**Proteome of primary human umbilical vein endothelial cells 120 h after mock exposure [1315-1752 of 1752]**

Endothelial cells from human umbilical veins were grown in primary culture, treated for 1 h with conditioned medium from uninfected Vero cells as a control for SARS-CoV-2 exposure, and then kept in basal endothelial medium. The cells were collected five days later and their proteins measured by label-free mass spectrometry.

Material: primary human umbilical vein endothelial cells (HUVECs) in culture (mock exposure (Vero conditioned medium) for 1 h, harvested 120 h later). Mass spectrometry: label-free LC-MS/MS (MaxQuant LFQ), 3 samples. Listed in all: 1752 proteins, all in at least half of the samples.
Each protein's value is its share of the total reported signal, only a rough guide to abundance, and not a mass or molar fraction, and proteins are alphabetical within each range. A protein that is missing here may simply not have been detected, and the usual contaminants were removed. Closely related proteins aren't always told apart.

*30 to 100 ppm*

| Gene name | Protein id |
| --- | --- |
| AGK | Q53H12 |
| AIFM1 | O95831 |
| AIP | O00170 |
| ALAD | P13716 |
| ALDH1B1 | P30837 |
| AP2A1 | O95782 |
| AP3B1 | O00203 |
| APP | P05067 |
| ATXN10 | Q9UBB4 |
| BCAM | P50895 |
| BIN1 | O00499 |
| BZW2 | Q9Y6E2 |
| CBX1 | P83916 |
| CD81 | P60033 |
| CDC5L | Q99459 |
| CIAPIN1 | Q6FI81 |
| CISD1 | Q9NZ45 |
| CLIP1 | P30622 |
| CNPY4 | Q8N129 |
| COPS7B | Q9H9Q2 |
| COX17 | Q14061 |
| CRTAP | O75718 |
| CSNK2B | P67870 |
| CYB5A | P00167 |
| DNAJC9 | Q8WXX5 |
| DYSF | O75923 |
| ENAH | Q8N8S7 |
| EPS15 | P42566 |
| FKBP2 | P26885 |
| FKBP8 | Q14318 |
| GIMAP8 | Q8ND71 |
| GRN | P28799 |
| GSS | P48637 |
| GTF2F1 | P35269 |
| GUK1 | Q16774 |
| H1-3 | P16402 |
| HADH | Q16836 |
| HCFC1 | P51610 |
| HEBP1 | Q9NRV9 |
| HLA-C | P10321 |
| HMOX2 | P30519 |
| HYPK | Q9NX55 |
| IARS2 | Q9NSE4 |
| IMPA1 | P29218 |
| LGALS3 | P17931 |
| LSM14A | Q8ND56 |
| LUC7L3 | O95232 |
| MAP2K2 | P36507 |
| MAT2B | Q9NZL9 |
| MCFD2 | Q8NI22 |
| MCTS1 | Q9ULC4 |
| MFAP1 | P55081 |
| MPST | P25325 |
| MRPL49 | Q13405 |
| MYO1E | Q12965 |
| NAE1 | Q13564 |
| NCKAP1 | Q9Y2A7 |
| NDUFA5 | Q16718 |
| NDUFAF2 | Q8N183 |
| NECAP2 | Q9NVZ3 |
| NHERF1 | O14745 |
| NOLC1 | Q14978 |
| NSF | P46459 |
| NUCKS1 | Q9H1E3 |
| NUFIP2 | Q7Z417 |
| NXN | Q6DKJ4 |
| OGDH | Q02218 |
| OGFR | Q9NZT2 |
| OXSR1 | O95747 |
| P4HA2 | O15460 |
| PAPSS1 | O43252 |
| PDXK | O00764 |
| PEF1 | Q9UBV8 |
| PFDN4 | Q9NQP4 |
| PHF5A | Q7RTV0 |
| PMPCA | Q10713 |
| PRKAR1A | P10644 |
| PRPF4 | O43172 |
| PRPF40A | O75400 |
| PRRC2A | P48634 |
| PRRC2C | Q9Y520 |
| PSME3 | P61289 |
| PSMF1 | Q92530 |
| PTK2 | Q05397 |
| REXO2 | Q9Y3B8 |
| RPA1 | P27694 |
| RPL37A/RPL37AP8 | P61513 |
| RRM1 | P23921 |
| RUFY1 | Q96T51 |
| SBDS | Q9Y3A5 |
| SH3GLB1 | Q9Y371 |
| SH3PXD2B | A1X283 |
| SLC25A1 | P53007 |
| SQOR | Q9Y6N5 |
| SRM | P19623 |
| SRP19 | P09132 |
| SRP54 | P61011 |
| SRSF10 | O75494 |
| SSBP1 | Q04837 |
| STT3A | P46977 |
| SUCLG1 | P53597 |
| SULF1 | Q8IWU6 |
| TBC1D5 | Q92609 |
| TBCB | Q99426 |
| TMEM43 | Q9BTV4 |
| TOM1 | O60784 |
| TP53I3 | Q53FA7 |
| TRIP10 | Q15642 |
| TXN2 | Q99757 |
| U2SURP | O15042 |
| UBA3 | Q8TBC4 |
| UBA6 | A0AVT1 |
| UBQLN1 | Q9UMX0 |
| UFD1 | Q92890 |
| UTP18 | Q9Y5J1 |
| VPS28 | Q9UK41 |
| WASF2 | Q9Y6W5 |
| WASHC2A | Q641Q2 |
| YES1 | P07947 |
| YLPM1 | P49750 |
| ZNF185 | O15231 |

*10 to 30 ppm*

| Gene name | Protein id |
| --- | --- |
| ABI1 | Q8IZP0 |
| ACAA2 | P42765 |
| ACOT7 | O00154 |
| ACYP1 | P07311 |
| ADK | P55263 |
| ADPGK | Q9BRR6 |
| AIMP2 | Q13155 |
| AKR1C3 | P42330 |
| AKR7A2 | O43488 |
| ALDH16A1 | Q8IZ83 |
| ALDH1A2 | O94788 |
| AP3S1 | Q92572 |
| ARFGAP2 | Q8N6H7 |
| ARHGAP1 | Q07960 |
| ARMC1 | Q9NVT9 |
| ASPH | Q12797 |
| ASRGL1 | Q7L266 |
| ATP5MF | P56134 |
| BTF3L4 | Q96K17 |
| C12orf57 | Q99622 |
| CARHSP1 | Q9Y2V2 |
| CASP7 | P55210 |
| CAVIN3 | Q969G5 |
| CBX5 | P45973 |
| CCDC25 | Q86WR0 |
| CCDC86 | Q9H6F5 |
| CCDC9 | Q9Y3X0 |
| CCS | O14618 |
| CD2AP | Q9Y5K6 |
| CDH13 | P55290 |
| CFDP1 | Q9UEE9 |
| CHMP1A | Q9HD42 |
| CKAP5 | Q14008 |
| CLASP2 | O75122 |
| CMBL | Q96DG6 |
| COL5A2 | P05997 |
| COPS8 | Q99627 |
| CORO7 | P57737 |
| COX5B | P10606 |
| COX6B1 | P14854 |
| CPNE3 | O75131 |
| CPOX | P36551 |
| CRKL | P46109 |
| CRYZ | Q08257 |
| CSK | P41240 |
| CTTNBP2NL | Q9P2B4 |
| CYCS | P99999 |
| CYFIP1 | Q7L576 |
| DAP3 | P51398 |
| DAPK3/DAPK2 | O43293 |
| DCPS | Q96C86 |
| DCTD | P32321 |
| DDI2 | Q5TDH0 |
| DIAPH1 | O60610 |
| DLGAP4 | Q9Y2H0 |
| DNAJC10 | Q8IXB1 |
| DNAJC13 | O75165 |
| DNMBP | Q6XZF7 |
| DPP7 | Q9UHL4 |
| DPY30 | Q9C005 |
| DR1 | Q01658 |
| DUT | P33316 |
| EDC4 | Q6P2E9 |
| EFHD2 | Q96C19 |
| EIF2AK2 | P19525 |
| EIF2B2 | P49770 |
| EIF2B3 | Q9NR50 |
| EIF3K | Q9UBQ5 |
| EMILIN1 | Q9Y6C2 |
| ENO2 | P09104 |
| EPN1 | Q9Y6I3 |
| EPN2 | O95208 |
| EPS15L1 | Q9UBC2 |
| ERLEC1 | Q96DZ1 |
| EXOC2 | Q96KP1 |
| FAF2 | Q96CS3 |
| FAHD1 | Q6P587 |
| FAM98B | Q52LJ0 |
| FHOD1 | Q9Y613 |
| FIP1L1 | Q6UN15 |
| FKBP11 | Q9NYL4 |
| FKBP7 | Q9Y680 |
| FNBP1L | Q5T0N5 |
| FNTA | P49354 |
| FSTL1 | Q12841 |
| FTO | Q9C0B1 |
| GALNT1 | Q10472 |
| GBA1 | P04062 |
| GBP1 | P32455 |
| GIT1 | Q9Y2X7 |
| GLRX | P35754 |
| GMFB | P60983 |
| GNAS | P63092 |
| GNL3 | Q9BVP2 |
| GOLGA2 | Q08379 |
| GOLM1 | Q8NBJ4 |
| GON7 | Q9BXV9 |
| GPS1 | Q13098 |
| GSTM3 | P21266 |
| H2AC1/H2AX | Q96QV6 |
| HAGH | Q16775 |
| HDAC2 | Q92769 |
| HINT2 | Q9BX68 |
| HMGCL | P35914 |
| HMGN4 | O00479 |
| HMOX1 | P09601 |
| HOOK3 | Q86VS8 |
| HPCAL1 | P37235 |
| HS1BP3 | Q53T59 |
| HSBP1 | O75506 |
| HSPA4L | O95757 |
| IMP3 | Q9NV31 |
| INF2 | Q27J81 |
| IPO4 | Q8TEX9 |
| ISOC1 | Q96CN7 |
| ISOC2 | Q96AB3 |
| ITGA6 | P23229 |
| ITPA | Q9BY32 |
| IWS1 | Q96ST2 |
| KRAS | P01116 |
| LAMP1 | P11279 |
| LEMD2 | Q8NC56 |
| LRRFIP2 | Q9Y608 |
| LSM1 | O15116 |
| LSM2 | Q9Y333 |
| LXN | Q9BS40 |
| MAGED2 | Q9UNF1 |
| MAP1LC3B2/MAP1LC3B | A6NCE7 |
| MAP7D1 | Q3KQU3 |
| MCRIP1 | C9JLW8 |
| ME1 | P48163 |
| ME2 | P23368 |
| METAP1 | P53582 |
| METAP2 | P50579 |
| MMP2 | P08253 |
| MOGS | Q13724 |
| MRPL37 | Q9BZE1 |
| MRPL38 | Q96DV4 |
| MRPL50 | Q8N5N7 |
| MRPS22 | P82650 |
| MRPS27 | Q92552 |
| MTCH2 | Q9Y6C9 |
| MVD | P53602 |
| MYG1 | Q9HB07 |
| MYL9 | P24844 |
| MYO1D | O94832 |
| NAT10 | Q9H0A0 |
| NDUFA8 | P51970 |
| NDUFA9 | Q16795 |
| NDUFB9 | Q9Y6M9 |
| NFKB1 | P19838 |
| NHERF2 | Q15599 |
| NHP2 | Q9NX24 |
| NIT2 | Q9NQR4 |
| NLN | Q9BYT8 |
| NOVA2 | Q9UNW9 |
| NRBP1 | Q9UHY1 |
| NSDHL | Q15738 |
| NUBP2 | Q9Y5Y2 |
| NUDT21 | O43809 |
| NUP133 | Q8WUM0 |
| OCIAD2 | Q56VL3 |
| OPA1 | O60313 |
| OPTN | Q96CV9 |
| P3H1 | Q32P28 |
| P3H3 | Q8IVL6 |
| PAFAH1B3 | Q15102 |
| PALM | O75781 |
| PAM16 | Q9Y3D7 |
| PARVA | Q9NVD7 |
| PBDC1 | Q9BVG4 |
| PDXDC1 | Q6P996 |
| PELP1 | Q8IZL8 |
| PEX19 | P40855 |
| PGM1 | P36871 |
| PLEKHO2 | Q8TD55 |
| PLXND1 | Q9Y4D7 |
| PMM2 | O15305 |
| PMPCB | O75439 |
| PODXL | O00592 |
| POLR2H | P52434 |
| PPFIBP1 | Q86W92 |
| PPP1R18 | Q6NYC8 |
| PQBP1 | O60828 |
| PRKAA1/PRKAA2 | Q13131 |
| PSMD8 | P48556 |
| PTGS1 | P23219 |
| PTPA | Q15257 |
| PTPN1 | P18031 |
| PTPN11 | Q06124 |
| PTPN12 | Q05209 |
| PTRH2 | Q9Y3E5 |
| PURB | Q96QR8 |
| PWP1 | Q13610 |
| PYCARD | Q9ULZ3 |
| PYCR2 | Q96C36 |
| PYM1 | Q9BRP8 |
| RAB32 | Q13637 |
| RAP2B | P61225 |
| RBFOX2/RBFOX1 | O43251 |
| RBM12 | Q9NTZ6 |
| RBMS1/RBMS3 | P29558 |
| RDH11 | Q8TC12 |
| ROCK1 | Q13464 |
| RRM2B | Q7LG56 |
| RRP15 | Q9Y3B9 |
| RRS1 | Q15050 |
| SAP30BP | Q9UHR5 |
| SAR1B | Q9Y6B6 |
| SART3 | Q15020 |
| SCAMP3 | O14828 |
| SCOC | Q9UIL1 |
| SEC16A | O15027 |
| SEC23IP | Q9Y6Y8 |
| SEC24C | P53992 |
| SEC61A1 | P61619 |
| SELENOF | O60613 |
| SETD3 | Q86TU7 |
| SLC25A24 | Q6NUK1 |
| SMAD1 | Q15797 |
| SMAP | O00193 |
| SMC3 | Q9UQE7 |
| SNRPA1 | P09661 |
| SNTB2 | Q13425 |
| SNW1 | Q13573 |
| SPAG9 | O60271 |
| SPR | P35270 |
| SRPRB | Q9Y5M8 |
| SRRM1 | Q8IYB3 |
| SRSF6 | Q13247 |
| STAB1 | Q9NY15 |
| STAM | Q92783 |
| STAU1 | O95793 |
| SVIL | O95425 |
| SYAP1 | Q96A49 |
| TFRC | P02786 |
| TGFB1I1 | O43294 |
| TGOLN2 | O43493 |
| THOC3 | Q96J01 |
| TIA1 | P31483 |
| TIGAR | Q9NQ88 |
| TMED7 | Q9Y3B3 |
| TMX1 | Q9H3N1 |
| TNFRSF10B | O14763 |
| TOMM70 | O94826 |
| TPD52 | P55327 |
| TRA2A | Q13595 |
| TRMT10C | Q7L0Y3 |
| TTC1 | Q99614 |
| TUBG1/TUBG2 | P23258 |
| UBE2K | P61086 |
| UBQLN2 | Q9UHD9 |
| UBR4 | Q5T4S7 |
| UBTF | P17480 |
| UBXN1 | Q04323 |
| UQCRB | P14927 |
| USP10 | Q14694 |
| USP15 | Q9Y4E8 |
| USP7 | Q93009 |
| UTRN | P46939 |
| VAPB | O95292 |
| VPS4B | O75351 |
| WDR18 | Q9BV38 |
| WDR43 | Q15061 |
| WDR44 | Q5JSH3 |
| XRN2 | Q9H0D6 |
| YIF1B | Q5BJH7 |
| YTHDF3/YTHDF1 | Q7Z739 |
| ZFR | Q96KR1 |

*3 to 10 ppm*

| Gene | Protein id |
| --- | --- |
| ACAA1 | P09110 |
| AKAP8L | Q9ULX6 |
| ANKFY1 | Q9P2R3 |
| ARL3 | P36405 |
| ASH2L | Q9UBL3 |
| ATP6V1E1 | P36543 |
| BCCIP | Q9P287 |
| BOP1 | Q14137 |
| CASP4 | P49662 |
| CCDC124 | Q96CT7 |
| CCDC22 | O60826 |
| CDH2 | P19022 |
| DDX19B | Q9UMR2 |
| EEF1A2 | Q05639 |
| EMC1 | Q8N766 |
| EXOC8 | Q8IYI6 |
| FBLN2 | P98095 |
| FTSJ3 | Q8IY81 |
| GAMT | Q14353 |
| GPALPP1 | Q8IXQ4 |
| HDGFL3 | Q9Y3E1 |
| IAH1 | Q2TAA2 |
| ILVBL | A1L0T0 |
| MRPL1 | Q9BYD6 |
| MRPL16 | Q9NX20 |
| MTREX | P42285 |
| MYEF2 | Q9P2K5 |
| NUDCD3 | Q8IVD9 |
| NUP160 | Q12769 |
| PHF6 | Q8IWS0 |
| POFUT1 | Q9H488 |
| POLR2A | P24928 |
| PTPRF | P10586 |
| RAB21 | Q9UL25 |
| RNF114 | Q9Y508 |
| SELENBP1 | Q13228 |
| SRPRA | P08240 |
| STRN | O43815 |
| STX4 | Q12846 |
| SUMF2 | Q8NBJ7 |
| TBC1D10B | Q4KMP7 |
| TMEM214 | Q6NUQ4 |
| TOM1L2 | Q6ZVM7 |
| UIMC1 | Q96RL1 |
| USP9X | Q93008 |
| VPS33B | Q9H267 |
| XRCC1 | P18887 |

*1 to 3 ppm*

| Gene | Accession |
| --- | --- |
| EXOC5 | O00471 |